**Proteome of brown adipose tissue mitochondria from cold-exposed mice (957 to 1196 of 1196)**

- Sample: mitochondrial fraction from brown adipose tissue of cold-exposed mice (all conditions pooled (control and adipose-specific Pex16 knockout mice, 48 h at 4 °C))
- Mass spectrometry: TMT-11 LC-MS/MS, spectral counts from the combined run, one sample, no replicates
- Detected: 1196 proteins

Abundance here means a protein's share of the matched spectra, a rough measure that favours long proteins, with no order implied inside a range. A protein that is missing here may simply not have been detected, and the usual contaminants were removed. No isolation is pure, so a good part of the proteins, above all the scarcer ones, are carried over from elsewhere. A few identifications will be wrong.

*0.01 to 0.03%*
- Aars2 Alanine--tRNA ligase, mitochondrial  annotated in: mitochondrion
- Abhd15 Protein ABHD15  annotated in: secreted
- Aco1 Cytoplasmic aconitate hydratase  annotated in: cytoplasm and cytosol
- Add3 Gamma-adducin  annotated in: cytoplasm and cytoskeleton
- Adss1 Adenylosuccinate synthetase isozyme 1  annotated in: cytoplasm and membrane
- Agpat1 1-acyl-sn-glycerol-3-phosphate acyltransferase alpha  annotated in: endoplasmic reticulum
- Ahsg Alpha-2-HS-glycoprotein  annotated in: secreted
- Anxa1 Annexin A1  annotated in: nucleus and cytoplasm
- Ap1g1 AP-1 complex subunit gamma-1  annotated in: Golgi and cytoplasmic vesicle
- Ap3d1 AP-3 complex subunit delta-1  annotated in: cytoplasm and Golgi
- Arf3/Arf1 ADP-ribosylation factor 3  annotated in: Golgi and cytoplasm
- Atad1 Outer mitochondrial transmembrane helix translocase  annotated in: mitochondrion and peroxisome
- Atp2a1 Sarcoplasmic/endoplasmic reticulum calcium ATPase 1  annotated in: endoplasmic reticulum and sarcoplasmic reticulum membrane
- Atp6v0a1 V-type proton ATPase 116 kDa subunit a 1  annotated in: cytoplasmic vesicle and clathrin-coated vesicle membrane
- Bckdk Branched-chain alpha-ketoacid dehydrogenase kinase  annotated in: mitochondrion
- Ca2 Carbonic anhydrase 2  annotated in: cytoplasm and cell membrane
- Ca4 Carbonic anhydrase 4  annotated in: cell membrane
- Ca5b Carbonic anhydrase 5B, mitochondrial  annotated in: mitochondrion
- Cand1 Cullin-associated NEDD8-dissociated protein 1  annotated in: cytoplasm and nucleus
- Card19 Caspase recruitment domain-containing protein 19  annotated in: endoplasmic reticulum and mitochondrion
- Cct5 T-complex protein 1 subunit epsilon  annotated in: cytoplasm and cytoskeleton
- Cct7 T-complex protein 1 subunit eta  annotated in: cytoplasm
- Chchd2 Coiled-coil-helix-coiled-coil-helix domain-containing protein 2  annotated in: nucleus and mitochondrion
- Ckb Creatine kinase B-type  annotated in: cytoplasm and cytosol
- Clptm1 Putative lipid scramblase CLPTM1  annotated in: membrane
- Cnbp CCHC-type zinc finger nucleic acid binding protein  annotated in: nucleus and cytoplasm
- Coro1c Coronin-1C  annotated in: cell membrane and cell projection
- Cspg4 Chondroitin sulfate proteoglycan 4  annotated in: cell membrane and apical cell membrane
- Cyb5r1 NADH-cytochrome b5 reductase 1  annotated in: membrane
- Ddrgk1 DDRGK domain-containing protein 1  annotated in: endoplasmic reticulum
- Ddt D-dopachrome decarboxylase  annotated in: cytoplasm
- Dhrs1 Dehydrogenase/reductase SDR family member 1  annotated in: endoplasmic reticulum
- Dnm1l Dynamin-1-like protein  annotated in: cytoplasm and cytosol
- Dync1i2 Cytoplasmic dynein 1 intermediate chain 2  annotated in: cytoplasm and cytoskeleton
- Eif4b Eukaryotic translation initiation factor 4B
- Endog Endonuclease G, mitochondrial  annotated in: mitochondrion
- Erp29 Endoplasmic reticulum resident protein 29  annotated in: endoplasmic reticulum and melanosome
- Etfrf1 Electron transfer flavoprotein regulatory factor 1  annotated in: mitochondrion
- Ethe1 Persulfide dioxygenase ETHE1, mitochondrial  annotated in: cytoplasm and nucleus
- Fkbp2 Peptidyl-prolyl cis-trans isomerase FKBP2  annotated in: endoplasmic reticulum
- Fkbp3 Peptidyl-prolyl cis-trans isomerase FKBP3  annotated in: nucleus
- G3bp1 Ras GTPase-activating protein-binding protein 1  annotated in: cytoplasm and cytosol
- Gba1 Lysosomal acid glucosylceramidase  annotated in: lysosome
- Gcn1 Stalled ribosome sensor GCN1  annotated in: cytoplasm
- Gng12 Guanine nucleotide-binding protein G(I)/G(S)/G(O) subunit gamma-12  annotated in: cell membrane
- Golph3 Golgi phosphoprotein 3  annotated in: Golgi and mitochondrion
- Gosr1 Golgi SNAP receptor complex member 1  annotated in: Golgi
- Gpihbp1 Glycosylphosphatidylinositol-anchored high density lipoprotein-binding protein 1  annotated in: apical cell membrane and basolateral cell membrane
- Gsn Gelsolin  annotated in: cytoplasm and cytoskeleton
- Gys1 Glycogen [starch] synthase, muscle
- Hax1 HCLS1-associated protein X-1  annotated in: mitochondrion and endoplasmic reticulum
- Hsp90aa1 Heat shock protein HSP 90-alpha  annotated in: nucleus and cytoplasm
- Htra2 Serine protease HTRA2, mitochondrial  annotated in: mitochondrion
- Iba57 Iron-sulfur cluster assembly factor IBA57, mitochondrial  annotated in: mitochondrion
- Igkc Immunoglobulin kappa constant
- Isca1 Iron-sulfur cluster assembly 1 homolog, mitochondrial  annotated in: mitochondrion
- Ist1 IST1 homolog  annotated in: cytoplasmic vesicle and cytoplasm
- Kif5c/Kif5a/Kif5b Kinesin heavy chain isoform 5C  annotated in: cytoplasm and cytoskeleton
- Lamb1 Laminin subunit beta-1  annotated in: secreted and extracellular space
- Lman1 Protein ERGIC-53  annotated in: endoplasmic reticulum and Golgi
- Lonp2 Lon protease homolog 2, peroxisomal  annotated in: peroxisome
- Ly6c1 Lymphocyte antigen 6C1  annotated in: cell membrane
- Lyrm4 LYR motif-containing protein 4  annotated in: mitochondrion and nucleus
- Mff Mitochondrial fission factor  annotated in: mitochondrion and peroxisome
- Mpst 3-mercaptopyruvate sulfurtransferase  annotated in: cytoplasm and mitochondrion
- Mrpl27 Large ribosomal subunit protein bL27m  annotated in: mitochondrion
- Mrpl53 Large ribosomal subunit protein mL53  annotated in: mitochondrion
- Mrps14 Small ribosomal subunit protein uS14m  annotated in: mitochondrion
- Mrps17 Small ribosomal subunit protein uS17m  annotated in: mitochondrion
- Msra Mitochondrial peptide methionine sulfoxide reductase  annotated in: mitochondrion and cytoplasm
- mt-Nd2 NADH-ubiquinone oxidoreductase chain 2  annotated in: mitochondrion
- Mtor Serine/threonine-protein kinase mTOR  annotated in: lysosome and endoplasmic reticulum
- Myh8/Myh4/Myh1 Myosin-8  annotated in: cytoplasm and myofibril
- Myl12b Myosin regulatory light chain 12B
- Myl6 Myosin light polypeptide 6
- Myo6 Unconventional myosin-VI  annotated in: Golgi and nucleus
- Naca Nascent polypeptide-associated complex subunit alpha, muscle-specific form  annotated in: cytoplasm and nucleus
- Napg Gamma-soluble NSF attachment protein  annotated in: membrane and Golgi
- Ndrg2 Protein NDRG2  annotated in: cytoplasm and perinuclear region
- Ndufb1 NADH dehydrogenase [ubiquinone] 1 beta subcomplex subunit 1  annotated in: mitochondrion
- Nipsnap3b Protein NipSnap homolog 3B  annotated in: cytoplasm and cytosol
- Nme2 Nucleoside diphosphate kinase B  annotated in: cytoplasm and cell projection
- Nmnat3 Nicotinamide/nicotinic acid mononucleotide adenylyltransferase 3  annotated in: mitochondrion
- Nudt12 NAD-capped RNA hydrolase NUDT12  annotated in: cytoplasm and peroxisome
- Osbpl9 Oxysterol-binding protein-related protein 9  annotated in: late endosome membrane and Golgi
- Pck2 Phosphoenolpyruvate carboxykinase [GTP], mitochondrial  annotated in: mitochondrion
- Pde3b cGMP-inhibited 3',5'-cyclic phosphodiesterase 3B  annotated in: membrane
- Pgls 6-phosphogluconolactonase  annotated in: cytoplasm
- Pon1 Serum paraoxonase/arylesterase 1  annotated in: secreted and extracellular space
- Pon2 Serum paraoxonase/arylesterase 2  annotated in: membrane
- Postn Periostin  annotated in: Golgi and secreted
- Ppa1 Inorganic pyrophosphatase  annotated in: cytoplasm
- Prdx6 Peroxiredoxin-6  annotated in: cytoplasm and lysosome
- Ptms Parathymosin
- Qdpr Dihydropteridine reductase
- Rab34 Ras-related protein Rab-34  annotated in: cytoplasm and Golgi
- Rab3d Ras-related protein Rab-3D  annotated in: cell membrane
- Rer1 Protein RER1  annotated in: Golgi
- Rpl19 Large ribosomal subunit protein eL19  annotated in: cytoplasm
- Rpl26 Large ribosomal subunit protein uL24  annotated in: cytoplasm
- Rpl32 Large ribosomal subunit protein eL32  annotated in: cytoplasm
- Rpl34 Large ribosomal subunit protein eL34  annotated in: cytoplasm and cytosol
- Rpl36 Large ribosomal subunit protein eL36  annotated in: cytoplasm and cytosol
- Rps20 Small ribosomal subunit protein uS10  annotated in: cytoplasm
- Rragc Ras-related GTP-binding protein C  annotated in: cytoplasm and nucleus
- Rsu1 Ras suppressor protein 1
- Rtcb RNA-splicing ligase RtcB homolog  annotated in: nucleus and cytoplasm
- Sar1a/Sar1b Small COPII coat GTPase SAR1A  annotated in: endoplasmic reticulum and Golgi
- Sec11a Signal peptidase complex catalytic subunit SEC11A  annotated in: endoplasmic reticulum
- Septin10 Septin-10  annotated in: cytoplasm and cytoskeleton
- Septin7 Septin-7  annotated in: cytoplasm and chromosome
- Sfxn2 Sideroflexin-2  annotated in: mitochondrion
- Slc12a2 Solute carrier family 12 member 2  annotated in: basolateral cell membrane
- Slc29a1 Equilibrative nucleoside transporter 1  annotated in: basolateral cell membrane and apical cell membrane
- Slc3a2 Amino acid transporter heavy chain SLC3A2  annotated in: apical cell membrane and cell membrane
- Snap23 Synaptosomal-associated protein 23  annotated in: cell membrane and synapse
- Timm10 Mitochondrial import inner membrane translocase subunit Tim10  annotated in: mitochondrion
- Timm21 Mitochondrial import inner membrane translocase subunit Tim21  annotated in: mitochondrion
- Tmem109 Voltage-gated monoatomic cation channel TMEM109  annotated in: nucleus and endoplasmic reticulum
- Tmem186 Transmembrane protein 186  annotated in: mitochondrion
- Tmx2 Thioredoxin-related transmembrane protein 2  annotated in: endoplasmic reticulum and mitochondrion
- Tppp Tubulin polymerization-promoting protein  annotated in: Golgi and cytoplasm
- Txndc12 Thioredoxin domain-containing protein 12  annotated in: endoplasmic reticulum
- Uqcc2 Ubiquinol-cytochrome c reductase complex assembly factor 2  annotated in: mitochondrion

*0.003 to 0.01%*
- Abcb10 ATP-binding cassette sub-family B member 10, mitochondrial  annotated in: mitochondrion
- Abcf1 ATP-binding cassette sub-family F member 1  annotated in: cytoplasm and nucleus
- Acbd5 Acyl-CoA-binding domain-containing protein 5  annotated in: peroxisome
- Acox3 Peroxisomal acyl-coenzyme A oxidase 3  annotated in: peroxisome
- Acp2 Lysosomal acid phosphatase  annotated in: lysosome
- Acsl4 Long-chain-fatty-acid--CoA ligase 4  annotated in: mitochondrion and peroxisome
- Adgrv1 Adhesion G-protein coupled receptor V1  annotated in: cell membrane and cell projection
- Akr1a1 Aldo-keto reductase family 1 member A1  annotated in: cytoplasm and cytosol
- Ap2m1 AP-2 complex subunit mu  annotated in: cell membrane and membrane
- Arpc4 Actin-related protein 2/3 complex subunit 4  annotated in: cytoplasm and cytoskeleton
- Aspn Asporin  annotated in: secreted and extracellular space
- Atp6v1h V-type proton ATPase subunit H  annotated in: cytoplasmic vesicle and clathrin-coated vesicle membrane
- Atp9a Probable phospholipid-transporting ATPase IIA  annotated in: early endosome membrane and recycling endosome membrane
- Atpaf1 ATP synthase mitochondrial F1 complex assembly factor 1  annotated in: mitochondrion
- Bcap29 B-cell receptor-associated protein 29  annotated in: endoplasmic reticulum
- Bzw1 eIF5-mimic protein 2
- Capn2 Calpain-2 catalytic subunit  annotated in: cytoplasm and cell membrane
- Cars2 Probable cysteine--tRNA ligase, mitochondrial  annotated in: mitochondrion
- Cct8 T-complex protein 1 subunit theta  annotated in: cytoplasm and cytoskeleton
- Cd47 Leukocyte surface antigen CD47  annotated in: cell membrane
- Cdc37 Hsp90 co-chaperone Cdc37  annotated in: cytoplasm
- Clic4 Chloride intracellular channel protein 4  annotated in: cytoplasm and cytoskeleton
- Cmc2 COX assembly mitochondrial protein 2 homolog  annotated in: mitochondrion
- Cox18 Cytochrome c oxidase assembly protein COX18, mitochondrial  annotated in: mitochondrion
- Cxadr Coxsackievirus and adenovirus receptor homolog  annotated in: cell membrane and basolateral cell membrane
- Dnajc19 Mitochondrial import inner membrane translocase subunit TIM14  annotated in: mitochondrion
- Dnm2 Dynamin-2  annotated in: cytoplasm and cytoskeleton
- Dock7 Dedicator of cytokinesis protein 7  annotated in: cell projection and axon
- Dpm1 Dolichol-phosphate mannosyltransferase subunit 1  annotated in: endoplasmic reticulum
- Eif1/Eif1b Eukaryotic translation initiation factor 1  annotated in: cytoplasm
- Eif4g2 Eukaryotic translation initiation factor 4 gamma 2
- Elac2 Zinc phosphodiesterase ELAC protein 2  annotated in: mitochondrion and nucleus
- Emc7 Endoplasmic reticulum membrane protein complex subunit 7  annotated in: endoplasmic reticulum
- Erap1 Endoplasmic reticulum aminopeptidase 1  annotated in: endoplasmic reticulum
- Fabp5 Fatty acid-binding protein 5  annotated in: cytoplasm and nucleus
- Fam177a1 Protein FAM177A1
- Farsb Phenylalanine--tRNA ligase beta subunit  annotated in: cytoplasm
- Fgg Fibrinogen gamma chain  annotated in: secreted
- Fth1 Ferritin heavy chain  annotated in: cytoplasm and cytoplasmic vesicle
- Ftl1 Ferritin light chain 1  annotated in: cytoplasm and cytoplasmic vesicle
- Fut8 Alpha-(1,6)-fucosyltransferase  annotated in: Golgi
- Gars1 Glycine--tRNA ligase  annotated in: cytoplasm and mitochondrion
- Glb1 Beta-galactosidase  annotated in: lysosome
- Gna11 Guanine nucleotide-binding protein subunit alpha-11  annotated in: cell membrane and cytoplasm
- Gstp1 Glutathione S-transferase P 1  annotated in: cytoplasm and mitochondrion
- Gypc Glycophorin-C  annotated in: cell membrane
- H2-Q10/H2-D1/H2-Q7/… H-2 class I histocompatibility antigen, Q10 alpha chain  annotated in: membrane
- H3-5/H3c1/H3c2/… Histone H3.3C  annotated in: nucleus and chromosome
- Hdgf Hepatoma-derived growth factor  annotated in: nucleus and cytoplasm
- Hdhd2 Haloacid dehalogenase-like hydrolase domain-containing protein 2
- Hdhd5 Haloacid dehalogenase-like hydrolase domain-containing 5
- Hnrnpd Heterogeneous nuclear ribonucleoprotein D0  annotated in: nucleus and cytoplasm
- Htatip2 Protein HTATIP2  annotated in: cytoplasm
- Iah1 Isoamyl acetate-hydrolyzing esterase 1 homolog
- Ide Insulin-degrading enzyme  annotated in: cytoplasm and cytosol
- Ilk Scaffold protein ILK  annotated in: cell junction and focal adhesion
- Itprid2 Protein ITPRID2  annotated in: cytoplasm
- Lias Lipoyl synthase, mitochondrial  annotated in: mitochondrion
- Mars2 Methionine--tRNA ligase, mitochondrial  annotated in: mitochondrion
- Mblac2 Acyl-coenzyme A thioesterase MBLAC2  annotated in: endoplasmic reticulum and cell membrane
- Mrpl30 Large ribosomal subunit protein uL30m  annotated in: mitochondrion
- Mrpl55 Large ribosomal subunit protein mL55  annotated in: mitochondrion
- Mrps12 Small ribosomal subunit protein uS12m  annotated in: mitochondrion
- Mrps18a Large ribosomal subunit protein mL66  annotated in: mitochondrion
- Mthfd1 C-1-tetrahydrofolate synthase, cytoplasmic  annotated in: cytoplasm
- Mtpap Poly(A) RNA polymerase, mitochondrial  annotated in: cytoplasm and mitochondrion
- Nadk2 NAD kinase 2, mitochondrial  annotated in: mitochondrion
- Ncstn Nicastrin  annotated in: membrane and cytoplasmic vesicle membrane
- Ndufb2 NADH dehydrogenase [ubiquinone] 1 beta subcomplex subunit 2, mitochondrial  annotated in: mitochondrion
- Nipsnap1 Protein NipSnap homolog 1  annotated in: mitochondrion
- Nrp1 Neuropilin-1  annotated in: mitochondrion and cell membrane
- Nudt2 Bis(5'-nucleosyl)-tetraphosphatase [asymmetrical]
- Nudt7 Peroxisomal coenzyme A diphosphatase NUDT7  annotated in: peroxisome
- Oxsm 3-oxoacyl-[acyl-carrier-protein] synthase, mitochondrial  annotated in: mitochondrion
- Pcbp2 Poly(rC)-binding protein 2  annotated in: nucleus and cytoplasm
- Pecr Peroxisomal trans-2-enoyl-CoA reductase  annotated in: peroxisome
- Pex5 Peroxisomal targeting signal 1 receptor  annotated in: cytoplasm and cytosol
- Pfkm ATP-dependent 6-phosphofructokinase, muscle type  annotated in: cytoplasm and cell projection
- Pfn1 Profilin-1  annotated in: cytoplasm and cytoskeleton
- Pitrm1 Presequence protease, mitochondrial  annotated in: mitochondrion
- Plbd2 Putative phospholipase B-like 2  annotated in: lysosome
- Psmc3 26S proteasome regulatory subunit 6A  annotated in: cytoplasm and nucleus
- Ptdss2 Phosphatidylserine synthase 2  annotated in: endoplasmic reticulum and membrane
- Ptp4a1 Protein tyrosine phosphatase type IVA 1  annotated in: cell membrane and early endosome
- Purb Transcriptional regulator protein Pur-beta  annotated in: nucleus
- Rbm3 RNA-binding protein 3  annotated in: nucleus and cytoplasm
- Rps27/Rps27l Small ribosomal subunit protein eS27  annotated in: cytoplasm and nucleus
- Rps28 Small ribosomal subunit protein eS28  annotated in: cytoplasm and cytosol
- Rras Ras-related protein R-Ras  annotated in: cell membrane
- Saraf Store-operated calcium entry-associated regulatory factor  annotated in: endoplasmic reticulum
- Scfd1 Sec1 family domain-containing protein 1  annotated in: cytoplasm and endoplasmic reticulum
- Sco1 Protein SCO1 homolog, mitochondrial  annotated in: mitochondrion
- Sec31a Protein transport protein Sec31A  annotated in: cytoplasm and cytoplasmic vesicle
- Sec61a1 Protein transport protein Sec61 subunit alpha isoform 1  annotated in: endoplasmic reticulum
- Sel1l Protein sel-1 homolog 1  annotated in: endoplasmic reticulum
- Selenof Selenoprotein F  annotated in: endoplasmic reticulum
- Septin11 Septin-11  annotated in: cytoplasm and cytoskeleton
- Serpina1b Alpha-1-antitrypsin 1-2  annotated in: secreted
- Sgcd Delta-sarcoglycan  annotated in: cell membrane and sarcolemma
- Slc25a23 Mitochondrial adenyl nucleotide antiporter SLC25A23  annotated in: mitochondrion
- Slc36a2 Proton-coupled amino acid transporter 2  annotated in: cell membrane and endoplasmic reticulum
- Sort1 Sortilin  annotated in: Golgi and endosome membrane
- Steap4 Metalloreductase STEAP4  annotated in: cell membrane and Golgi
- Stt3b Dolichyl-diphosphooligosaccharide--protein glycosyltransferase subunit STT3B  annotated in: endoplasmic reticulum
- Stx18 Syntaxin-18  annotated in: endoplasmic reticulum and Golgi
- Stx4 Syntaxin-4  annotated in: cell membrane and cell projection
- Tecpr1 Tectonin beta-propeller repeat-containing protein 1  annotated in: cytoplasmic vesicle and autophagosome membrane
- Timm10b Mitochondrial import inner membrane translocase subunit Tim10 B  annotated in: mitochondrion
- Tmed9 Transmembrane emp24 domain-containing protein 9  annotated in: endoplasmic reticulum and Golgi
- Tmem126a Transmembrane protein 126A  annotated in: mitochondrion
- Tmem160 Transmembrane protein 160  annotated in: mitochondrion
- Tmx3 Protein disulfide-isomerase TMX3  annotated in: endoplasmic reticulum
- Uba1 Ubiquitin-like modifier-activating enzyme 1  annotated in: cytoplasm and mitochondrion
- Ube2j1 Ubiquitin-conjugating enzyme E2 J1  annotated in: endoplasmic reticulum
- Uggt1 UDP-glucose:glycoprotein glucosyltransferase 1  annotated in: endoplasmic reticulum
- Vars2 Valine--tRNA ligase, mitochondrial  annotated in: mitochondrion